Title: Arabidopsis thaliana GLUTRBP – Glutamyl-tRNA reductase-binding protein, chloroplastic

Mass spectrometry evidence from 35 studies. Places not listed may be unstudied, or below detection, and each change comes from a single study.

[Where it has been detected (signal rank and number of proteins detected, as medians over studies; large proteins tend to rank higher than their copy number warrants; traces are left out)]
• whole plant [rank 1500 of 5400 (4 studies, 1300 to 2400)]
• leaf [rank 1400 of 3100 (6 studies, 1200 to 2400)]
• shoot [rank 1800 of 4100 (4 studies, 1500 to 4000)]
• seedling [rank 1900 of 4300 (17 studies, middle half 1400 to 2400)]
• rosette [rank 2200 of 4000 (2 studies, 1200 to 3200)]

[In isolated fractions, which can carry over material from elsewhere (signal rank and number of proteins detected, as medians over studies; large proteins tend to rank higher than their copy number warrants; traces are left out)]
• shoot, thylakoids [rank 720 of 2600 (1 study)]

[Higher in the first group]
• seeds of Arabidopsis thaliana accession Col-0; imbibed (48 h) vs after-ripened seeds, monosomal fraction: quantified only in Col IM mono (n=3)
• seedlings of Arabidopsis thaliana Col-0; gun1-101 clpc1 double mutant (20 days) vs wild type (11 days): 2.6× (n=3)
• whole seedlings of Arabidopsis thaliana Col-0 grown 3 days in the dark; 12 h white light vs 0 h (etiolated): 2× (n=3)
• whole seedlings of Arabidopsis thaliana Col-0 grown 3 days in the dark; 24 h white light vs 0 h (etiolated): 3.7× (n=3)
• whole seedlings of Arabidopsis thaliana Col-0 grown 3 days in the dark; 48 h white light vs 0 h (etiolated): 3.8× (n=3)
• whole seedlings of Arabidopsis thaliana Col-0 grown 3 days in the dark; 72 h white light vs 0 h (etiolated): 3.4× (n=3)
• whole seedlings of Arabidopsis thaliana Col-0 grown 3 days in the dark; 96 h white light vs 0 h (etiolated): 3.1× (n=3)

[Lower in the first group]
• leaves of 28-day-old Arabidopsis thaliana plants; pNHP2 line vs wild type: 1.8× (n=3)
• seeds of Arabidopsis thaliana accession Cvi-0 vs seeds of Arabidopsis thaliana accession Col-0; Cvi-0 vs Col-0, imbibed seeds, monosomal fraction: 9.5× (n=3)
• seedlings of Arabidopsis thaliana Col-0; 150 mM NaCl for 2 days vs untreated, in Col-0: 1.9× (n=3)
• Arabidopsis thaliana Col-0 plants; carbon starvation vs control with carbon: 5.3× (n=4)
• Arabidopsis thaliana Col-0 plants; nitrogen starvation vs control with nitrogen: 5.2× (n=4)
• Arabidopsis thaliana plants; nitrogen starvation vs control with nitrogen, in atg5 knockout: 41× (n=4)
• Arabidopsis thaliana plants; carbon starvation vs control with carbon, in atg7 knockout: quantified only in atg7 control (n=4); this study has 2 more such comparisons

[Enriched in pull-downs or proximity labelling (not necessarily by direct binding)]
• GFP-trap pull-downs from rosette leaves of Arabidopsis thaliana 6 h after Pf0-1 avrRps4 infiltration; SAG101-YFP pull-down vs YFP alone: quantified only in SAG101 WT (n=4)